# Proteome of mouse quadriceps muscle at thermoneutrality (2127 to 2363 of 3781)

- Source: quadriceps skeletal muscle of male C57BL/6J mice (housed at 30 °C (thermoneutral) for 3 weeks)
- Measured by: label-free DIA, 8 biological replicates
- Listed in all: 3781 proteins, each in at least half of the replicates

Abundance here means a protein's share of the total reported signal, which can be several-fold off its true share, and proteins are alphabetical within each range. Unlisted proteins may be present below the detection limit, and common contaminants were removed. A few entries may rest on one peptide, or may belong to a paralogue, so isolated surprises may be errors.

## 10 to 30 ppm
- Aarsd1 – Alanyl-tRNA editing protein Aarsd1 [Q3THG9]
- Abcb8 – Mitochondrial potassium channel ATP-binding subunit [Q9CXJ4]
- Actl6a – Actin-like protein 6A [Q9Z2N8]
- Agt – Angiotensinogen [P11859]
- Ak6 – Adenylate kinase isoenzyme 6 [Q8VCP8]
- Ap2a2 – AP-2 complex subunit alpha-2 [P17427]
- Ap4e1 – AP-4 complex subunit epsilon-1 [Q80V94]
- Atp2b1 – Plasma membrane calcium-transporting ATPase 1 [G5E829]
- Atp6v1e1 – V-type proton ATPase subunit E 1 [P50518]
- Azgp1 – Zinc-alpha-2-glycoprotein [Q64726]
- Bnip1 – Vesicle transport protein SEC20 [Q6QD59]
- Cacybp – Calcyclin-binding protein [Q9CXW3]
- Camk1 – Calcium/calmodulin-dependent protein kinase type 1 [Q91YS8]
- Cap1 – Adenylyl cyclase-associated protein 1 [P40124]
- Carm1 – Histone-arginine methyltransferase CARM1 [Q9WVG6]
- Cfi – Complement factor I [Q61129]
- Ckap4 – Cytoskeleton-associated protein 4 [Q8BMK4]
- Cmc2 – COX assembly mitochondrial protein 2 homolog [Q8K199]
- Col11a1 – Collagen alpha-1(XI) chain [Q61245]
- Copg1 – Coatomer subunit gamma-1 [Q9QZE5]
- Copg2/Copg1 – Coatomer subunit gamma-2 [Q9QXK3]
- Copz1 – Coatomer subunit zeta-1 [P61924]
- Csnk2a1 – Casein kinase II subunit alpha [Q60737]
- Cstf2/Cstf2t – Cleavage stimulation factor subunit 2 [Q8BIQ5]
- Ctbp1 – C-terminal-binding protein 1 [O88712]
- Cutc – Copper homeostasis protein cutC homolog [Q9D8X1]
- Dazap1 – DAZ-associated protein 1 [Q9JII5]
- Dcps – m7GpppX diphosphatase [Q9DAR7]
- Dennd10 – DENN domain-containing protein 10 [Q9D8N2]
- Dhodh – Dihydroorotate dehydrogenase (quinone), mitochondrial [O35435]
- Dpy30 – Protein dpy-30 homolog [Q99LT0]
- Drg1 – Developmentally-regulated GTP-binding protein 1 [P32233]
- Drg2 – Developmentally-regulated GTP-binding protein 2 [Q9QXB9]
- Eef1akmt1 – EEF1A lysine methyltransferase 1 [Q9CY45]
- Ei24 – Etoposide-induced protein 2.4 [Q61070]
- Eif2a – Eukaryotic translation initiation factor 2A [Q8BJW6]
- Emc2 – ER membrane protein complex subunit 2 [Q9CRD2]
- Emc4 – ER membrane protein complex subunit 4 [Q9CZX9]
- Enpp4 – Bis(5'-adenosyl)-triphosphatase enpp4 [Q8BTJ4]
- Etfrf1 – Electron transfer flavoprotein regulatory factor 1 [Q91V16]
- Gclc – Glutamate--cysteine ligase catalytic subunit [P97494]
- Gcn1 – Stalled ribosome sensor GCN1 [E9PVA8]
- Gde1 – Glycerophosphodiester phosphodiesterase 1 [Q9JL56]
- Gimap4 – GTPase IMAP family member 4 [Q99JY3]
- Gls – Glutaminase kidney isoform, mitochondrial [D3Z7P3]
- Gna11 – Guanine nucleotide-binding protein subunit alpha-11 [P21278]
- Gorasp2 – Golgi reassembly-stacking protein 2 [Q99JX3]
- Gucy2e – Retinal guanylyl cyclase 1 [P52785]
- Hectd1 – E3 ubiquitin-protein ligase HECTD1 [Q69ZR2]
- Herc4 – Probable E3 ubiquitin-protein ligase HERC4 [Q6PAV2]
- Hikeshi – Protein Hikeshi [Q9DD02]
- Hsdl1 – Inactive hydroxysteroid dehydrogenase-like protein 1 [Q8BTX9]
- Huwe1 – E3 ubiquitin-protein ligase HUWE1 [Q7TMY8]
- Idi1 – Isopentenyl-diphosphate Delta-isomerase 1 [P58044]
- Ighg/Ighg2a – Ig gamma-2A chain C region, A allele [P01863]
- Il1rap – Interleukin-1 receptor accessory protein [Q61730]
- Klc2 – Kinesin light chain 2 [O88448]
- Lbr – Delta(14)-sterol reductase LBR [Q3U9G9]
- Lclat1 – Lysocardiolipin acyltransferase 1 [Q3UN02]
- Lemd2 – LEM domain-containing protein 2 [Q6DVA0]
- Lpp – Lipoma-preferred partner homolog [Q8BFW7]
- Lsm3 – U6 snRNA-associated Sm-like protein LSm3 [P62311]
- Lsm4 – U6 snRNA-associated Sm-like protein LSm4 [Q9QXA5]
- Man2a2 – Alpha-mannosidase 2x [Q8BRK9]
- Mapk9 – Mitogen-activated protein kinase 9 [Q9WTU6]
- Mfap2 – Microfibrillar-associated protein 2 [P55002]
- Mrpl28 – Large ribosomal subunit protein bL28m [Q9D1B9]
- Mrpl38 – Large ribosomal subunit protein mL38 [Q8K2M0]
- Mrps34 – Small ribosomal subunit protein mS34 [Q9JIK9]
- mt-Nd2 – NADH-ubiquinone oxidoreductase chain 2 [P03893]
- Mycbp – c-Myc-binding protein [Q9EQS3]
- Ncln – BOS complex subunit NCLN [Q8VCM8]
- Necap1 – Adaptin ear-binding coat-associated protein 1 [Q9CR95]
- Nes – Nestin [Q6P5H2]
- Nit1 – Deaminated glutathione amidase [Q8VDK1]
- Nono – Non-POU domain-containing octamer-binding protein [Q99K48]
- Nt5c – 5'(3')-deoxyribonucleotidase, cytosolic type [Q9JM14]
- Ntmt1 – N-terminal Xaa-Pro-Lys N-methyltransferase 1 [Q8R2U4]
- Nudcd3 – NudC domain-containing protein 3 [Q8R1N4]
- Otud6b – Deubiquitinase OTUD6B [Q8K2H2]
- Pak2 – Serine/threonine-protein kinase PAK 2 [Q8CIN4]
- Pam16 – Mitochondrial import inner membrane translocase subunit TIM16 [Q9CQV1]
- Parp14 – Protein mono-ADP-ribosyltransferase PARP14 [Q2EMV9]
- Pcolce – Procollagen C-endopeptidase enhancer 1 [Q61398]
- Pdxk – Pyridoxal kinase [Q8K183]
- Pex19 – Peroxisomal biogenesis factor 19 [Q8VCI5]
- Pin1 – Peptidyl-prolyl cis-trans isomerase NIMA-interacting 1 [Q9QUR7]
- Ppp1r8 – Nuclear inhibitor of protein phosphatase 1 [Q8R3G1]
- Ppp2r5e – Serine/threonine-protein phosphatase 2A 56 kDa regulatory subunit epsilon isoform [Q61151]
- Prpf19 – Pre-mRNA-processing factor 19 [Q99KP6]
- Psme2 – Proteasome activator complex subunit 2 [P97372]
- Ptcd3 – Small ribosomal subunit protein mS39 [Q14C51]
- Q8BZJ8 – Uncharacterized protein C8orf34 homolog
- Q8R3C1 – Uncharacterized protein C2orf42 homolog
- Qrsl1 – Glutamyl-tRNA(Gln) amidotransferase subunit A, mitochondrial [Q9CZN8]
- Rangap1 – Ran GTPase-activating protein 1 [P46061]
- Rbm3 – RNA-binding protein 3 [O89086]
- Rcn3 – Reticulocalbin-3 [Q8BH97]
- Rgcc – Regulator of cell cycle RGCC [Q9DBX1]
- Rheb – GTP-binding protein Rheb [Q921J2]
- Rpl3 – Large ribosomal subunit protein uL3 [P27659]
- Rps6kb2 – Ribosomal protein S6 kinase beta-2 [Q9Z1M4]
- Rraga – Ras-related GTP-binding protein A [Q80X95]
- S100a8 – Protein S100-A8 [P27005]
- Sarnp – SAP domain-containing ribonucleoprotein [Q9D1J3]
- Sdhaf2 – Succinate dehydrogenase assembly factor 2, mitochondrial [Q8C6I2]
- Sephs2 – Selenide, water dikinase 2 [P97364]
- Shisa4 – Protein shisa-4 [Q8CA71]
- Slc16a1 – Monocarboxylate transporter 1 [P53986]
- Slc3a2 – Amino acid transporter heavy chain SLC3A2 [P10852]
- Snf8 – Vacuolar-sorting protein SNF8 [Q9CZ28]
- Snrpe – Small nuclear ribonucleoprotein E [P62305]
- Snu13 – NHP2-like protein 1 [Q9D0T1]
- Srpra – Signal recognition particle receptor subunit alpha [Q9DBG7]
- Ssbp1 – Single-stranded DNA-binding protein, mitochondrial [Q9CYR0]
- Ssr3 – Translocon-associated protein subunit gamma [Q9DCF9]
- Stx7 – Syntaxin-7 [O70439]
- Tbl2 – Transducin beta-like protein 2 [Q9R099]
- Thnsl2 – Threonine synthase-like 2 [Q80W22]
- Timm21 – Mitochondrial import inner membrane translocase subunit Tim21 [Q8CCM6]
- Tmem38b – Trimeric intracellular cation channel type B [Q9DAV9]
- Tnpo1/Tnpo2 – Transportin-1 [Q8BFY9]
- Tpd52l1 – Tumor protein D53 [O54818]
- Tsg101 – Tumor susceptibility gene 101 protein [Q61187]
- Ube2z – Ubiquitin-conjugating enzyme E2 Z [Q3UE37]
- Uchl5 – Ubiquitin carboxyl-terminal hydrolase isozyme L5 [Q9WUP7]
- Ufsp2 – Ufm1-specific protease 2 [Q99K23]
- Upf2 – Regulator of nonsense transcripts 2 [A2AT37]
- Usp13 – Ubiquitin carboxyl-terminal hydrolase 13 [Q5BKP2]
- Vps29 – Vacuolar protein sorting-associated protein 29 [Q9QZ88]
- Xpo1 – Exportin-1 [Q6P5F9]
- Znf280d – Zinc finger protein 280D [Q68FE8]
- Zyx – Zyxin [Q62523]

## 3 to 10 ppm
- Actr10 – Actin-related protein 10 [Q9QZB7]
- Agpat1 – 1-acyl-sn-glycerol-3-phosphate acyltransferase alpha [O35083]
- Akap12 – A-kinase anchor protein 12 [Q9WTQ5]
- Anpep – Aminopeptidase N [P97449]
- Appl1 – DCC-interacting protein 13-alpha [Q8K3H0]
- Arih1 – E3 ubiquitin-protein ligase ARIH1 [Q9Z1K5]
- Bles03 – UPF0696 protein C11orf68 homolog [Q8VD62]
- Bola3 – BolA-like protein 3 [Q8CEI1]
- C4b – Complement C4-B [P01029]
- Cd63 – CD63 antigen [P41731]
- Cenpv – Centromere protein V [Q9CXS4]
- Cisd3 – CDGSH iron-sulfur domain-containing protein 3, mitochondrial [B1AR13]
- Clpx – ATP-dependent clpX-like chaperone, mitochondrial [Q9JHS4]
- Cnn1 – Calponin-1 [Q08091]
- Col11a2 – Collagen alpha-2(XI) chain [Q64739]
- Deptor – DEP domain-containing mTOR-interacting protein [Q570Y9]
- Dnai4 – Dynein axonemal intermediate chain 4 [E9PYY5]
- Dnajc19 – Mitochondrial import inner membrane translocase subunit TIM14 [Q9CQV7]
- Dnajc3 – DnaJ homolog subfamily C member 3 [Q91YW3]
- Dync1li2 – Cytoplasmic dynein 1 light intermediate chain 2 [Q6PDL0]
- Eepd1 – Endonuclease/exonuclease/phosphatase family domain-containing protein 1 [Q3TGW2]
- Eif1a/Eif1ax – Eukaryotic translation initiation factor 1A [Q60872]
- Elp1 – Elongator complex protein 1 [Q7TT37]
- Entpd1 – Ectonucleoside triphosphate diphosphohydrolase 1 [P55772]
- Faf1 – FAS-associated factor 1 [P54731]
- Fxr2 – RNA-binding protein FXR2 [Q9WVR4]
- Fxyd6 – FXYD domain-containing ion transport regulator 6 [Q9D164]
- Gnaq – Guanine nucleotide-binding protein G(q) subunit alpha [P21279]
- Grcc10 – Protein C10 [O35127]
- Hif1an – Hypoxia-inducible factor 1-alpha inhibitor [Q8BLR9]
- Hprt1 – Hypoxanthine-guanine phosphoribosyltransferase [P00493]
- Hscb – Iron-sulfur cluster co-chaperone protein HscB [Q8K3A0]
- Hspa12a – Heat shock 70 kDa protein 12A [Q8K0U4]
- Ilf3 – Interleukin enhancer-binding factor 3 [Q9Z1X4]
- Kcna7 – Potassium voltage-gated channel subfamily A member 7 [Q17ST2]
- Lamp2 – Lysosome-associated membrane glycoprotein 2 [P17047]
- Lamtor3 – Ragulator complex protein LAMTOR3 [O88653]
- Lgals3bp – Galectin-3-binding protein [Q07797]
- Lmod3 – Leiomodin-3 [E9QA62]
- Lrrc39 – Leucine-rich repeat-containing protein 39 [Q8BGI7]
- Lsm8 – U6 snRNA-associated Sm-like protein LSm8 [Q6ZWM4]
- Lyrm7 – Complex III assembly factor LYRM7 [Q9DA03]
- M6pr – Cation-dependent mannose-6-phosphate receptor [P24668]
- Mapk3 – Mitogen-activated protein kinase 3 [Q63844]
- Mcu – Calcium uniporter protein, mitochondrial [Q3UMR5]
- Mocs2 – Molybdopterin synthase sulfur carrier subunit [Q9Z224]
- Mrpl16 – Large ribosomal subunit protein uL16m [Q99N93]
- Mrpl45 – Large ribosomal subunit protein mL45 [Q9D0Q7]
- Mrpl58 – Large ribosomal subunit protein mL62 [Q8R035]
- Mrrf – Ribosome-recycling factor, mitochondrial [Q9D6S7]
- Mul1 – Mitochondrial ubiquitin ligase activator of NFKB 1 [Q8VCM5]
- Myh14 – Myosin-14 [Q6URW6]
- Naa25 – N-alpha-acetyltransferase 25, NatB auxiliary subunit [Q8BWZ3]
- Nif3l1 – NIF3-like protein 1 [Q9EQ80]
- Nos1 – Nitric oxide synthase 1 [Q9Z0J4]
- Nudcd2 – NudC domain-containing protein 2 [Q9CQ48]
- Orm1 – Alpha-1-acid glycoprotein 1 [Q60590]
- Pcyt2 – Ethanolamine-phosphate cytidylyltransferase [Q922E4]
- Plcd4 – 1-phosphatidylinositol 4,5-bisphosphate phosphodiesterase delta-4 [Q8K3R3]
- Popdc1 – Popeye domain-containing protein 1 [Q9ES83]
- Prkacb – cAMP-dependent protein kinase catalytic subunit beta [P68181]
- Ptbp1 – Polypyrimidine tract-binding protein 1 [P17225]
- Purb – Transcriptional regulator protein Pur-beta [O35295]
- Rab24 – Ras-related protein Rab-24 [P35290]
- Rab3a – Ras-related protein Rab-3A [P63011]
- Rbfox3/Rbfox2/Rbfox1 – RNA binding protein fox-1 homolog 3 [Q8BIF2]
- Rhot1 – Mitochondrial Rho GTPase 1 [Q8BG51]
- Rnf7 – RING-box protein 2 [Q9WTZ1]
- Ruvbl1 – RuvB-like 1 [P60122]
- Rwdd1 – RWD domain-containing protein 1 [Q9CQK7]
- Sbds – Ribosome maturation protein SBDS [P70122]
- Sec23ip – SEC23-interacting protein [Q6NZC7]
- Serpina6 – Corticosteroid-binding globulin [Q06770]
- Setd3 – Actin-histidine N-methyltransferase [Q91WC0]
- Sh3gl1 – Endophilin-A2 [Q62419]
- Shmt2 – Serine hydroxymethyltransferase, mitochondrial [Q9CZN7]
- Sirt5 – NAD-dependent protein deacylase sirtuin-5, mitochondrial [Q8K2C6]
- Snx27 – Sorting nexin-27 [Q3UHD6]
- Sord – Sorbitol dehydrogenase [Q64442]
- Spryd4 – SPRY domain-containing protein 4 [Q91WK1]
- Sra1 – Steroid receptor RNA activator 1 [Q80VJ2]
- Srm – Spermidine synthase [Q64674]
- Srp68 – Signal recognition particle subunit SRP68 [Q8BMA6]
- Stxbp1 – Syntaxin-binding protein 1 [O08599]
- Tbc1d17 – TBC1 domain family member 17 [Q8BYH7]
- Thrsp – Thyroid hormone-inducible hepatic protein [Q62264]
- Timm22 – Mitochondrial import inner membrane translocase subunit Tim22 [Q9CQ85]
- Tm9sf2 – Transmembrane 9 superfamily member 2 [P58021]
- Tmem143 – Transmembrane protein 143 [Q8VD26]
- Tmem14c – Transmembrane protein 14C [Q9CQN6]
- Tmem161a – Transmembrane protein 161A [Q8VCA6]
- Tmem256 – Transmembrane protein 256 [Q5F285]
- Tmem33 – Transmembrane protein 33 [Q9CR67]
- Tnks1bp1 – 182 kDa tankyrase-1-binding protein [P58871]
- Tollip – Toll-interacting protein [Q9QZ06]
- Ttc1 – Tetratricopeptide repeat protein 1 [Q91Z38]
- Ttc38 – Tetratricopeptide repeat protein 38 [A3KMP2]
- Ubap2 – Ubiquitin-associated protein 2 [Q91VX2]
- Ube2f – NEDD8-conjugating enzyme UBE2F [Q9CY34]
- Ube2h – Ubiquitin-conjugating enzyme E2 H [P62257]
- Ucp3 – Putative mitochondrial transporter UCP3 [P56501]
- Uqcc4 – Ubiquinol-cytochrome c reductase complex assembly factor 4 [Q6RUT7]
- Zmpste24 – CAAX prenyl protease 1 homolog [Q80W54]
- Zpr1 – Zinc finger protein ZPR1 [Q62384]